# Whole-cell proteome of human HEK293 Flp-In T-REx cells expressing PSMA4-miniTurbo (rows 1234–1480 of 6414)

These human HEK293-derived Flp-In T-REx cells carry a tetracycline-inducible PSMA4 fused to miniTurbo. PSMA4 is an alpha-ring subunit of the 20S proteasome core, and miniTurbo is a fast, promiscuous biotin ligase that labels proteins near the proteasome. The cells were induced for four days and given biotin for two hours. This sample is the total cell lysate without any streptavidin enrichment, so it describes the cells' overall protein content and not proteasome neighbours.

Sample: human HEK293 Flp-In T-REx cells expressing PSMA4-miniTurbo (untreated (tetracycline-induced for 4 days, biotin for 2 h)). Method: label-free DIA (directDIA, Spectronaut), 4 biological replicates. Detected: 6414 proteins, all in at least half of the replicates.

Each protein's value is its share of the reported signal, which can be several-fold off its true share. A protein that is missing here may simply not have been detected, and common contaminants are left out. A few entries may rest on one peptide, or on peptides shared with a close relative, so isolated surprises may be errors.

gene,name,amount (ppm)
RPS7,Small ribosomal subunit protein eS7,200
EIF2S2,Eukaryotic translation initiation factor 2 subunit 2,200
HYOU1,Hypoxia up-regulated protein 1,200
PPP2R2A,Serine/threonine-protein phosphatase 2A 55 kDa regulatory subunit B alpha isoform,200
CAPNS1,Calpain small subunit 1,200
NUDCD2,NudC domain-containing protein 2,200
PACSIN2,Protein kinase C and casein kinase substrate in neurons protein 2,200
MRPL43,Large ribosomal subunit protein mL43,200
SLC25A10,Mitochondrial dicarboxylate carrier,200
EIF3K,Eukaryotic translation initiation factor 3 subunit K,200
MRPL50,Large ribosomal subunit protein mL50,200
WDR1,WD repeat-containing protein 1,200
CD47,Leukocyte surface antigen CD47,200
TOMM5,Mitochondrial import receptor subunit TOM5 homolog,200
STUB1,E3 ubiquitin-protein ligase CHIP,200
NFU1,"NFU1 iron-sulfur cluster scaffold homolog, mitochondrial",200
SARNP,SAP domain-containing ribonucleoprotein,200
EEF1D,Elongation factor 1-delta,200
MRPL44,Large ribosomal subunit protein mL44,200
EIF3J,Eukaryotic translation initiation factor 3 subunit J,200
PRPS2,Ribose-phosphate pyrophosphokinase 2,200
EXOSC9,Exosome complex component RRP45,200
TLN1,Talin-1,200
CRTAP,Cartilage-associated protein,200
UCHL5,Ubiquitin carboxyl-terminal hydrolase isozyme L5,200
MTREX,Exosome RNA helicase MTR4,200
MRPL11,Large ribosomal subunit protein uL11m,200
MLF2,Myeloid leukemia factor 2,200
VAPB,Vesicle-associated membrane protein-associated protein B/C,200
SDHC,"Succinate dehydrogenase cytochrome b560 subunit, mitochondrial",200
CYB5R3,NADH-cytochrome b5 reductase 3,200
RNF126,E3 ubiquitin-protein ligase RNF126,200
STT3A,Dolichyl-diphosphooligosaccharide--protein glycosyltransferase subunit STT3A,200
PDIA4,Protein disulfide-isomerase A4,200
CARM1,Histone-arginine methyltransferase CARM1,200
EMC1,ER membrane protein complex subunit 1,200
DBN1,Drebrin,200
SF3B1,Splicing factor 3B subunit 1,200
MESD,LRP chaperone MESD,200
FDFT1,Squalene synthase,200
DMAC1,Distal membrane-arm assembly complex protein 1,200
ALDH1A2,Retinal dehydrogenase 2,200
XPO7,Exportin-7,200
FAF1,FAS-associated factor 1,200
NDUFV2,"NADH dehydrogenase [ubiquinone] flavoprotein 2, mitochondrial",200
TOMM6,Mitochondrial import receptor subunit TOM6 homolog,200
NDUFA11,NADH dehydrogenase [ubiquinone] 1 alpha subcomplex subunit 11,200
LLPH,Protein LLP homolog,200
AK4,"Adenylate kinase 4, mitochondrial",200
TPD52,Tumor protein D52,200
ILF3,Interleukin enhancer-binding factor 3,200
PPP6C,Serine/threonine-protein phosphatase 6 catalytic subunit,200
CYC1,"Cytochrome c1, heme protein, mitochondrial",200
HSPA6,Heat shock 70 kDa protein 6,190
CMBL,Carboxymethylenebutenolidase homolog,190
NSF,Vesicle-fusing ATPase,190
RDX,Radixin,190
IDH3B,"Isocitrate dehydrogenase [NAD] subunit beta, mitochondrial",190
SARS1,"Serine--tRNA ligase, cytoplasmic",190
PEA15,Astrocytic phosphoprotein PEA-15,190
SF3A2,Splicing factor 3A subunit 2,190
NUFIP2,FMR1-interacting protein NUFIP2,190
ERP44,Endoplasmic reticulum resident protein 44,190
HEXB,Beta-hexosaminidase subunit beta,190
AMPD2,AMP deaminase 2,190
NDUFS1,"NADH-ubiquinone oxidoreductase 75 kDa subunit, mitochondrial",190
CDK4,Cyclin-dependent kinase 4,190
MAIP1,"m-AAA protease-interacting protein 1, mitochondrial",190
CSTF3,Cleavage stimulation factor subunit 3,190
ATP6V1E1,V-type proton ATPase subunit E 1,190
TMED4,Transmembrane emp24 domain-containing protein 4,190
TMEM97,Sigma intracellular receptor 2,190
SRP68,Signal recognition particle subunit SRP68,190
MOCS2,Molybdopterin synthase sulfur carrier subunit,190
ABI1,Abl interactor 1,190
DCTPP1,dCTP pyrophosphatase 1,190
PSMB7,Proteasome subunit beta type-7,190
PAIP1,Polyadenylate-binding protein-interacting protein 1,190
DPYSL3,Dihydropyrimidinase-related protein 3,190
ANP32A,Acidic leucine-rich nuclear phosphoprotein 32 family member A,190
LARP1,La-related protein 1,190
SMC1A,Structural maintenance of chromosomes protein 1A,190
SF3A3,Splicing factor 3A subunit 3,190
XPOT,Exportin-T,190
KARS1,Lysine--tRNA ligase,190
UPF1,Regulator of nonsense transcripts 1,190
SRP72,Signal recognition particle subunit SRP72,190
EMD,Emerin,190
NT5DC1,5'-nucleotidase domain-containing protein 1,190
GGH,Gamma-glutamyl hydrolase,190
TMEM50A,Transmembrane protein 50A,190
KCT2,Keratinocyte-associated transmembrane protein 2,190
DIABLO,Diablo IAP-binding mitochondrial protein,190
DNAJB6,DnaJ homolog subfamily B member 6,190
CDK16,Cyclin-dependent kinase 16,190
JTB,Protein JTB,190
SH3BGRL,Adapter SH3BGRL,190
CHMP4B,Charged multivesicular body protein 4b,190
NSFL1C,NSFL1 cofactor p47,190
PPP4C,Serine/threonine-protein phosphatase 4 catalytic subunit,190
TTC9C,Tetratricopeptide repeat protein 9C,190
TXLNA,Alpha-taxilin,190
DYNC1LI1,Cytoplasmic dynein 1 light intermediate chain 1,190
CDK6,Cyclin-dependent kinase 6,190
VAT1,Synaptic vesicle membrane protein VAT-1 homolog,190
TPP2,Tripeptidyl-peptidase 2,190
LGALS3BP,Galectin-3-binding protein,190
SORD,Sorbitol dehydrogenase,190
PAWR,PRKC apoptosis WT1 regulator protein,190
SPTY2D1,Protein SPT2 homolog,190
MSH6,DNA mismatch repair protein Msh6,190
BABAM1,BRISC and BRCA1-A complex member 1,190
CSNK2A1,Casein kinase II subunit alpha,190
SLC37A4,Glucose-6-phosphate exchanger SLC37A4,190
DENR,Density-regulated protein,190
FKBP8,Peptidyl-prolyl cis-trans isomerase FKBP8,190
SSNA1,Microtubule nucleation factor SSNA1,190
ACO1,Cytoplasmic aconitate hydratase,190
COPS4,COP9 signalosome complex subunit 4,190
MAP2K1,Dual specificity mitogen-activated protein kinase kinase 1,190
CDC73,Parafibromin,190
GLRX3,Glutaredoxin-3,190
CDC42,Cell division control protein 42 homolog,190
DAP3,Small ribosomal subunit protein mS29,190
KPNA6,Importin subunit alpha-7,190
LSM4,U6 snRNA-associated Sm-like protein LSm4,190
COPS6,COP9 signalosome complex subunit 6,190
ABHD14B,Putative protein-lysine deacylase ABHD14B,190
CDC123,Translation initiation factor eIF2 assembly protein,190
EIF1,Eukaryotic translation initiation factor 1,190
NAF1,H/ACA ribonucleoprotein complex non-core subunit NAF1,190
SLC25A6,ADP/ATP translocase 3,190
NDUFS6,"NADH dehydrogenase [ubiquinone] iron-sulfur protein 6, mitochondrial",190
HP1BP3,Heterochromatin protein 1-binding protein 3,190
UAP1,UDP-N-acetylhexosamine pyrophosphorylase,190
TIMM8A,Mitochondrial import inner membrane translocase subunit Tim8 A,190
IDH2,"Isocitrate dehydrogenase [NADP], mitochondrial",190
MANF,Mesencephalic astrocyte-derived neurotrophic factor,190
ELOVL5,Very long chain fatty acid elongase 5,190
PRDX4,Peroxiredoxin-4,190
VRK1,Serine/threonine-protein kinase VRK1,190
TTN,Titin,190
ACTL6A,Actin-like protein 6A,190
MT-ND2,NADH-ubiquinone oxidoreductase chain 2,190
RPS23,Small ribosomal subunit protein uS12,190
DCTN3,Dynactin subunit 3,190
STX7,Syntaxin-7,190
LSR,Lipolysis-stimulated lipoprotein receptor,190
ACTR10,Actin-related protein 10,190
TIPRL,TIP41-like protein,190
SLC16A1,Monocarboxylate transporter 1,190
NDUFV1,"NADH dehydrogenase [ubiquinone] flavoprotein 1, mitochondrial",190
TRIM65,E3 ubiquitin-protein ligase TRIM65,190
RPL7L1,Ribosomal protein uL30-like,190
MRPL21,Large ribosomal subunit protein bL21m,190
PPIH,Peptidyl-prolyl cis-trans isomerase H,190
YIPF4,Protein YIPF4,190
ILKAP,Integrin-linked kinase-associated serine/threonine phosphatase 2C,190
SUPT16H,FACT complex subunit SPT16,190
PDCD2L,Programmed cell death protein 2-like,180
DRG2,Developmentally-regulated GTP-binding protein 2,180
EEF1B2,Elongation factor 1-beta,180
KLC2,Kinesin light chain 2,180
GMPPB,Mannose-1-phosphate guanylyltransferase catalytic subunit beta,180
SEPTIN11,Septin-11,180
RFC3,Replication factor C subunit 3,180
NUP35,Nucleoporin NUP35,180
SSR4,Translocon-associated protein subunit delta,180
PGRMC1,Membrane-associated progesterone receptor component 1,180
LYPLA2,Acyl-protein thioesterase 2,180
GNL1,Guanine nucleotide-binding protein-like 1,180
NANS,N-acetylneuraminate-9-phosphate synthase,180
ACOT9,"Acyl-coenzyme A thioesterase 9, mitochondrial",180
HIBADH,"3-hydroxyisobutyrate dehydrogenase, mitochondrial",180
CAPN1,Calpain-1 catalytic subunit,180
IMPA1,Inositol monophosphatase 1,180
CHMP1B,Charged multivesicular body protein 1b,180
DFFA,DNA fragmentation factor subunit alpha,180
B2M,Beta-2-microglobulin,180
ARPC2,Actin-related protein 2/3 complex subunit 2,180
MYBBP1A,Myb-binding protein 1A,180
SDCBP,Syntenin-1,180
SPC24,Kinetochore protein Spc24,180
NUP62,Nuclear pore glycoprotein p62,180
AK6,Adenylate kinase isoenzyme 6,180
GET3,ATPase GET3,180
REEP5,Receptor expression-enhancing protein 5,180
FH,"Fumarate hydratase, mitochondrial",180
ILVBL,2-hydroxyacyl-CoA lyase 2,180
SRSF11,Serine/arginine-rich splicing factor 11,180
DEGS1,Sphingolipid delta(4)-desaturase DES1,180
GMEB2,Glucocorticoid modulatory element-binding protein 2,180
RAB21,Ras-related protein Rab-21,180
PMVK,Phosphomevalonate kinase,180
KRT18,"Keratin, type I cytoskeletal 18",180
ZMPSTE24,CAAX prenyl protease 1 homolog,180
ATXN10,Ataxin-10,180
BLMH,Bleomycin hydrolase,180
MTDH,Protein LYRIC,180
BZW2,eIF5-mimic protein 1,180
EXOSC10,Exosome complex component 10,180
CREB1,Cyclic AMP-responsive element-binding protein 1,180
SPRYD4,SPRY domain-containing protein 4,180
AK1,Adenylate kinase isoenzyme 1,180
MRPL27,Large ribosomal subunit protein bL27m,180
FARSA,Phenylalanine--tRNA ligase alpha subunit,180
METTL1,tRNA (guanine-N(7)-)-methyltransferase,180
MRPS27,Small ribosomal subunit protein mS27,180
MRPL42,Large ribosomal subunit protein mL42,180
MIX23,Protein MIX23,180
SYVN1,E3 ubiquitin-protein ligase synoviolin,180
CPVL,Probable serine carboxypeptidase CPVL,180
TK1,"Thymidine kinase, cytosolic",180
CDC5L,Cell division cycle 5-like protein,180
NOP58,Nucleolar protein 58,180
MRPL18,Large ribosomal subunit protein uL18m,180
EXOSC3,Exosome complex component RRP40,180
COA6,Cytochrome c oxidase assembly factor 6 homolog,180
ARF1,ADP-ribosylation factor 1,180
VMP1,Vacuole membrane protein 1,180
PHPT1,14 kDa phosphohistidine phosphatase,180
HCFC1,Host cell factor 1,180
GMPPA,Mannose-1-phosphate guanylyltransferase regulatory subunit alpha,180
GFPT1,Glutamine--fructose-6-phosphate aminotransferase [isomerizing] 1,180
STAM,Signal transducing adapter molecule 1,180
MGST3,"Glutathione S-transferase 3, mitochondrial",180
USP10,Ubiquitin carboxyl-terminal hydrolase 10,180
HNRNPUL2,Heterogeneous nuclear ribonucleoprotein U-like protein 2,180
SRP54,Signal recognition particle subunit SRP54,180
NT5DC2,5'-nucleotidase domain-containing protein 2,180
RAB1B,Ras-related protein Rab-1B,180
NCBP1,Nuclear cap-binding protein subunit 1,180
MZT2B,Mitotic-spindle organizing protein 2B,180
NDUFB11,"NADH dehydrogenase [ubiquinone] 1 beta subcomplex subunit 11, mitochondrial",180
DDX54,ATP-dependent RNA helicase DDX54,180
CHMP5,Charged multivesicular body protein 5,180
GRPEL1,"GrpE protein homolog 1, mitochondrial",180
NCAPH,Condensin complex subunit 2,180
RBM4,RNA-binding protein 4,180
SEC22B,Vesicle-trafficking protein SEC22b,180
NUDCD3,NudC domain-containing protein 3,180
BCAS2,Pre-mRNA-splicing factor SPF27,180
CLPX,"ATP-dependent clpX-like chaperone, mitochondrial",180
HINT1,Adenosine 5'-monophosphoramidase HINT1,180
DIAPH1,Protein diaphanous homolog 1,180
PREP,Prolyl endopeptidase,180
MAZ,Myc-associated zinc finger protein,180